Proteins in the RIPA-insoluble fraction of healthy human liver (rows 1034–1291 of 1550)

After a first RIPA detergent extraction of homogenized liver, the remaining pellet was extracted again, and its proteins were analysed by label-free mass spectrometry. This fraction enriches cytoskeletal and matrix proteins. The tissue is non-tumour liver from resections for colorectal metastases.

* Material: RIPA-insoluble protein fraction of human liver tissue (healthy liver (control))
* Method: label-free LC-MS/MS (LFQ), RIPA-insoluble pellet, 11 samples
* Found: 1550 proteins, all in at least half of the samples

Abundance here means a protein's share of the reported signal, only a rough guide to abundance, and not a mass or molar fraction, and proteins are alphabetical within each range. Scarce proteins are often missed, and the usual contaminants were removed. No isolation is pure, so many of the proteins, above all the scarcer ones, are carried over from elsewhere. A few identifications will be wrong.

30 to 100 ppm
* AASS
* ACAD11
* ACSS2
* ADHFE1
* AFDN
* AGFG2
* AGRN
* AGXT2
* AIMP1
* AKR7A2
* ALDH3A2
* AMT
* ANKFY1
* ANXA1
* AP2B1
* APEH
* APOL2
* ARHGDIB
* ARPC2
* ATAD3A
* ATAD3B
* ATG3
* ATP2A1
* ATP5IF1
* ATP5PD
* ATP6V1A
* ATP6V1B2
* C5
* C7
* CAVIN1
* CAVIN2
* CBX3
* CCAR1
* CCT4
* CDC37
* CDC42BPB
* CFB
* CFHR2
* CHMP1B
* CLMN
* CLPB
* CNPY2
* COASY
* COBLL1
* CPNE3
* CRAT
* CSDE1
* CYP3A5
* DDX1
* DHX15
* DHX9
* DSC2
* DYNLL1
* ECHDC2
* EEFSEC
* EIF2S3/EIF2S3B
* ELAVL1
* EML4
* EPB41L3
* ERGIC1
* ESRP2
* F2
* FAM120A
* FAM83H
* FARP1
* FAU
* FDXR
* FKBP5
* FLOT2
* FMR1
* FSCN1
* FTH1
* GCKR
* GCLC
* GFUS
* GNAI1
* GNAI3
* GOLGA4
* GPI
* GRB2
* HDGF
* HMGB1
* HNRNPL
* HNRNPR
* HSD3B7
* IFI16
* IGHM
* IGKV3-20/IGKV3D-20
* IGLC7
* INHBE
* ITGA1
* ITIH4
* JCHAIN
* KIAA1217
* KTN1
* LAMA5
* LAMB2
* LAMC1
* LIMS1
* LMAN2
* LRRC47
* MAOB
* MGMT
* MIA2
* MIA3
* MLEC
* MLF2
* MRI1
* MSRA
* MTDH
* MVK
* MYLK
* MYO6
* NAMPT
* NAPA
* NAPRT
* NDUFA13
* NDUFV2
* NFS1
* NOP56
* OPLAH
* OSBP
* PABPC4
* PALM2AKAP2
* PARP1
* PARVA
* PCBD1
* PDCD6IP
* PDLIM1
* PDLIM2
* PDXDC1
* PEPD
* PFKFB1
* PGLS
* PHKB
* PLA2G2A
* PLEKHA7
* PMPCB
* POLR2H
* PON2
* POR
* PPA1
* PPOX
* PRKAA2
* PRPF19
* PRPF8
* PRPSAP1
* PRXL2A
* PSAP
* PSAT1
* PSMA6
* PSMB2
* PSMB6
* PSMC4
* PSMC6
* PSMD2
* PSMD9
* PSME1
* PTBP1
* RAB13
* RAB5C
* RAB6A
* RANBP1
* RBBP4
* RBBP7
* RBKS
* RBM39
* RBMX
* RGN
* RNASE3
* RPL10
* RPS12
* RPS13
* RPS15
* RPS15A
* RPS29
* RPS9
* RRAS
* RUVBL2
* S100A9
* SAFB
* SBDS
* SCRIB
* SDHB
* SEC24D
* SEC61A1/SEC61A2
* SF3A3
* SF3B2
* SLC4A1
* SMC3
* SNRPD1
* SNRPG/SNRPGP15
* SORBS1
* SPTA1
* SQSTM1
* SRP14
* SRP9
* SRPRB
* SRRM2
* SSR3
* STAT1
* STEAP3
* STRAP
* SULT1B1
* SUOX
* TBC1D15
* TBL2
* TGFBI
* TIMM8A
* TK2
* TMOD1
* TNS1
* TXNDC17
* U2AF2
* UGGT1
* UMPS
* VAT1
* VPS4A
* YBX1
* YY1
* ZNF326

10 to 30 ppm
* ANK1
* ARF6
* ARHGAP1
* CDC5L
* CORO1B
* DCTN1
* EEA1
* EIF4G1
* FTL
* GFPT1
* GNG12
* GYG2
* HACD3
* HMGA1
* HNRNPUL2
* HSCB
* ITPR2
* LAMA4
* MFAP1
* MTCH2
* MYL4
* PACSIN3
* PELO
* PML
* PPP2R1A
* RAI14
* RELA
* RPL13A
* RPL35
* SIRT3
* SMARCC2
* SNAP29
* TMPO
* TYMP
* UPF1
* USP9X
* ZC3HAV1